== TG 16:0_32:1 ==

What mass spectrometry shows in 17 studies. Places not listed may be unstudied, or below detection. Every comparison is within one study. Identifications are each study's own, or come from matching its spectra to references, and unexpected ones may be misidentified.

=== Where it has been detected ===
- blood plasma (Homo sapiens)  4 studies
- liver (Mus musculus)  2 studies
- blood serum (Bos taurus)  1 study
- melanoma xenograft tumor (Homo sapiens with Mus musculus)  1 study
- blood serum (Homo sapiens)  1 study
- umbilical cord blood plasma (Homo sapiens)  1 study
- MCF-7 cells (Homo sapiens)  1 study
- T-47D cells (Homo sapiens)  1 study
- feces (Homo sapiens)  1 study
- A549 cells (Homo sapiens)  1 study
- T3M4 cells (Homo sapiens)  1 study
- bone marrow-derived macrophages (Mus musculus)  1 study
- liver tumor (Mus musculus)  1 study
- blood plasma (Mus musculus)  1 study
- white adipose tissue (Myotis lucifugus)  1 study

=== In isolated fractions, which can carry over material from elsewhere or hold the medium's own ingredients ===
- SH-SY5Y cells, endolysosomes (Homo sapiens)  1 study

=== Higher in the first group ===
- long-chain triglyceride ketogenic diet vs control diet, in plasma of mice bearing A375 human melanoma xenografts: 2.4× (n=11)
- LCT-MCT ketogenic diet vs control diet, in plasma of mice bearing A375 human melanoma xenografts: 1.8× (n=10)
- long-chain triglyceride ketogenic diet vs control diet, in plasma of mice bearing WM3000 human melanoma xenografts: 3.8× (n=12)
- LCT-MCT ketogenic diet vs control diet, in plasma of mice bearing WM3000 human melanoma xenografts: 3.3× (n=12); this study has 2 more such comparisons
- acetylated LDL preload vs untreated, in bone marrow-derived macrophages from male C57BL/6J mice: 8.3× (n=4)
- TLR2 ligand (48 h) vs untreated, in bone marrow-derived macrophages from male C57BL/6J mice: 5.8× (n=4)
- TLR3 ligand (48 h) vs untreated, in bone marrow-derived macrophages from male C57BL/6J mice: 21× (n=4)
- TLR4 ligand (48 h) vs untreated, in bone marrow-derived macrophages from male C57BL/6J mice: 81× (n=4); this study has 7 more such comparisons
- TLR2 ligand (24 h) vs untreated, in bone marrow-derived macrophages differentiated in culture from C57BL/6J mice: 2.6× (n=4)
- TLR7 ligand (24 h) vs untreated, in bone marrow-derived macrophages differentiated in culture from C57BL/6J mice: 2.7× (n=4)
- TLR9 ligand (24 h) vs untreated, in bone marrow-derived macrophages differentiated in culture from C57BL/6J mice: 2.8× (n=4)
- TLR2 ligand (48 h) vs untreated, in bone marrow-derived macrophages differentiated in culture from C57BL/6J mice: 8.5× (n=4); this study has 4 more such comparisons
- TLR2 ligand (48 h) vs untreated, wild type, in bone marrow-derived macrophages from C57BL/6J mice: 8.2× (n=4)
- TLR3 ligand (48 h) vs untreated, wild type, in bone marrow-derived macrophages from C57BL/6J mice: 7.6× (n=3)
- TLR4 ligand (48 h) vs untreated, wild type, in bone marrow-derived macrophages from C57BL/6J mice: 23× (n=4)
- TLR2 ligand (48 h) vs untreated, TRIF knockout, in bone marrow-derived macrophages from C57BL/6J mice: 7.4× (n=4); this study has 2 more such comparisons
- TLR2 ligand (48 h) vs untreated, in bone marrow-derived macrophages from C57BL/6J mice: 7.5× (n=4)
- TLR3 ligand (48 h) vs untreated, in bone marrow-derived macrophages from C57BL/6J mice: 23× (n=4)
- TLR4 ligand (48 h) vs untreated, in bone marrow-derived macrophages from C57BL/6J mice: 34× (n=4)
- TLR7 ligand (48 h) vs untreated, in bone marrow-derived macrophages from C57BL/6J mice: 39× (n=4); this study has 2 more such comparisons
- interferon-beta vs untreated, in bone marrow-derived macrophages from C57BL/6J mice, wild-type: 2.2× (n=4)
- interferon-gamma vs untreated, in bone marrow-derived macrophages from C57BL/6J mice, wild-type: 2× (n=4)
- TLR3 ligand vs untreated, in bone marrow-derived macrophages from C57BL/6J mice, wild-type: 5.8× (n=4)
- TLR4 ligand vs untreated, in bone marrow-derived macrophages from C57BL/6J mice, wild-type: 12× (n=4); this study has 4 more such comparisons
- high fat diet vs control diet, both PBS injected, in liver of adult male C57BL/6N mice: 5.1× (n=4)
- chronic 10% CCl4 vs olive oil control, in liver of adult male mice: 1.6× (n=6)
- giredestrant (2 days) vs DMSO, in human MCF-7 breast cancer cells: 1.6× (n=4)
- giredestrant (1 nM, 7 days) vs DMSO, in human MCF-7 breast cancer cells: 1.7× (n=4)
- palbociclib (200 nM, 7 days) vs DMSO, in human MCF-7 breast cancer cells: 1.5× (n=4)
- giredestrant plus palbociclib (7 days) vs DMSO, in human MCF-7 breast cancer cells: 2.5× (n=4)

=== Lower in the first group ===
- giredestrant (1 nM, 7 days) vs DMSO, in human T-47D breast cancer cells: 1.5× (n=4)
- giredestrant plus palbociclib (7 days) vs DMSO, in human T-47D breast cancer cells: 2.1× (n=4)